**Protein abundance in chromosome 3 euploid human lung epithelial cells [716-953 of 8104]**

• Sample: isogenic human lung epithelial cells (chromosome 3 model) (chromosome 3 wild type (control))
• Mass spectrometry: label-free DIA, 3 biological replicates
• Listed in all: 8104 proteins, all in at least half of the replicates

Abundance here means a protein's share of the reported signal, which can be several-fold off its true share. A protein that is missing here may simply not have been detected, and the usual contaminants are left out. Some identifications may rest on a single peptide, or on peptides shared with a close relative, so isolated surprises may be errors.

• PABPN1: 0.028%
• SPTAN1: 0.028%
• COX5B: 0.028%
• S100A9: 0.027%
• PSMB4: 0.027%
• EIF1B: 0.027%
• ABCE1: 0.027%
• RAD23B: 0.027%
• AHNAK2: 0.027%
• ARPC5: 0.027%
• LGALS3: 0.027%
• PPP6R3: 0.027%
• MT1E: 0.027%
• HDAC1: 0.027%
• RBM14: 0.027%
• CBX3: 0.027%
• SEPTIN2: 0.027%
• SMC2: 0.027%
• PTGES: 0.027%
• AARS1: 0.027%
• SRSF9: 0.027%
• API5: 0.027%
• PTGR1: 0.027%
• SERPINB6: 0.027%
• MAPK1: 0.027%
• PSME3: 0.027%
• MARCKS: 0.027%
• SURF4: 0.027%
• FUS: 0.027%
• PFDN2: 0.027%
• ADSS2: 0.027%
• SRSF10: 0.027%
• KPNA6: 0.027%
• PDCD5: 0.027%
• NSUN2: 0.027%
• AK1: 0.027%
• FH: 0.027%
• DCTN4: 0.027%
• SAR1A: 0.027%
• VAT1: 0.027%
• ANXA11: 0.027%
• TOMM40: 0.027%
• AIMP1: 0.027%
• CLTB: 0.027%
• SPTBN1: 0.027%
• FKBP1A: 0.027%
• PSMC2: 0.026%
• SARNP: 0.026%
• KHDRBS1: 0.026%
• FDXR: 0.026%
• CTNNA1: 0.026%
• TNPO1: 0.026%
• SUCLG1: 0.026%
• CYB5R3: 0.026%
• NAXE: 0.026%
• BCLAF1: 0.026%
• GDI1: 0.026%
• AKR7A2: 0.026%
• DDX17: 0.026%
• PUF60: 0.026%
• TTLL12: 0.026%
• SYPL1: 0.026%
• PFKP: 0.026%
• NIT2: 0.026%
• EIF4G2: 0.026%
• SRI: 0.026%
• PSMD4: 0.026%
• TXNDC5: 0.026%
• SMARCC1: 0.026%
• EIF3G: 0.026%
• NDRG1: 0.026%
• ALDH7A1: 0.026%
• ABRACL: 0.026%
• HK1: 0.026%
• VDAC3: 0.026%
• TOMM34: 0.025%
• COPG1: 0.025%
• DDX1: 0.025%
• DDX27: 0.025%
• C11orf98: 0.025%
• NOP56: 0.025%
• DHX15: 0.025%
• CDH1: 0.025%
• PGAM5: 0.025%
• GOLGB1: 0.025%
• GNAI2: 0.025%
• PSMB3: 0.025%
• CHMP4B: 0.025%
• CTNND2: 0.025%
• TMCO1: 0.025%
• NDUFA4: 0.025%
• SF1: 0.025%
• NUP93: 0.025%
• DNAJA1: 0.025%
• NIBAN2: 0.025%
• ISG15: 0.025%
• IPO7: 0.025%
• DLD: 0.025%
• AP2M1: 0.025%
• MDN1: 0.025%
• ARCN1: 0.025%
• TUBB3: 0.025%
• TLN1: 0.025%
• GLUD1: 0.025%
• SEPTIN9: 0.025%
• TAF1: 0.025%
• UBE2K: 0.025%
• BUB1: 0.025%
• ANXA7: 0.025%
• SART1: 0.024%
• UQCRC2: 0.024%
• DHCR24: 0.024%
• TP53: 0.024%
• ALYREF: 0.024%
• ADK: 0.024%
• GSTK1: 0.024%
• ARPC1B: 0.024%
• PDAP1: 0.024%
• ATP6V1B2: 0.024%
• DLAT: 0.024%
• SEC61A1: 0.024%
• PSMD8: 0.024%
• PSMC1: 0.024%
• EIF3F: 0.024%
• KIF5B: 0.024%
• COTL1: 0.024%
• YARS1: 0.024%
• HSD17B4: 0.024%
• ACTR1A: 0.024%
• UBE2M: 0.024%
• NHERF1: 0.024%
• LARS1: 0.024%
• ZNF207: 0.024%
• CSTF1: 0.024%
• DCXR: 0.024%
• OGDH: 0.024%
• CBR3: 0.024%
• SMCHD1: 0.024%
• RPRD1B: 0.024%
• DARS2: 0.024%
• FAF2: 0.024%
• RPN2: 0.024%
• WARS1: 0.024%
• SUMO3: 0.024%
• PPME1: 0.024%
• AKR1B1: 0.024%
• NUTF2: 0.024%
• DDX18: 0.024%
• TIA1: 0.024%
• NAT10: 0.024%
• GET3: 0.024%
• ASS1: 0.023%
• RTCB: 0.023%
• TFRC: 0.023%
• CDKN2A: 0.023%
• MTA2: 0.023%
• LASP1: 0.023%
• UPF2: 0.023%
• RTRAF: 0.023%
• NPEPPS: 0.023%
• ENSA: 0.023%
• HPRT1: 0.023%
• COL27A1: 0.023%
• ACSL4: 0.023%
• DLST: 0.023%
• ALDH1A3: 0.023%
• PSMD14: 0.023%
• LONP1: 0.023%
• MVP: 0.023%
• PSMC6: 0.023%
• LIMA1: 0.023%
• MCM7: 0.023%
• CAPNS1: 0.023%
• SDHB: 0.023%
• SAMHD1: 0.023%
• TTC1: 0.023%
• HAT1: 0.023%
• POTEJ: 0.023%
• CUTA: 0.023%
• EPRS1: 0.023%
• EMD: 0.023%
• HNRNPH3: 0.023%
• ACTR1B: 0.023%
• SAMM50: 0.023%
• MGST2: 0.023%
• TPD52L2: 0.023%
• EIF5B: 0.023%
• ERO1A: 0.023%
• ADRM1: 0.023%
• GNPDA1: 0.023%
• NFKB2: 0.023%
• TSN: 0.023%
• UQCRC1: 0.022%
• INO80: 0.022%
• MTAP: 0.022%
• DNAJB1: 0.022%
• HSPBP1: 0.022%
• DDB1: 0.022%
• TRMT112: 0.022%
• EEF1E1: 0.022%
• CSNK1A1: 0.022%
• PPP1R7: 0.022%
• THBS1: 0.022%
• IER3IP1: 0.022%
• PFDN1: 0.022%
• DPM1: 0.022%
• BCCIP: 0.022%
• ACIN1: 0.022%
• SNRNP200: 0.022%
• RAB5C: 0.022%
• SSR1: 0.022%
• DYNC1H1: 0.022%
• H1-10: 0.022%
• IGF2BP3: 0.022%
• DDX6: 0.022%
• KPNA2: 0.022%
• PAFAH1B1: 0.022%
• STMN2: 0.022%
• RAD23A: 0.022%
• RAB2A: 0.022%
• LGALS7: 0.022%
• MCM6: 0.022%
• SAFB2: 0.022%
• ITGA6: 0.022%
• CYRIB: 0.022%
• PCMT1: 0.022%
• NSDHL: 0.022%
• SEC61G: 0.022%
• PGRMC1: 0.021%
• TOMM20: 0.021%
• EIF4G3: 0.021%
• CORO1B: 0.021%
• DPP3: 0.021%
• PRP4K: 0.021%
• PPP6R2: 0.021%
• FLII: 0.021%
• POR: 0.021%
• MYBBP1A: 0.021%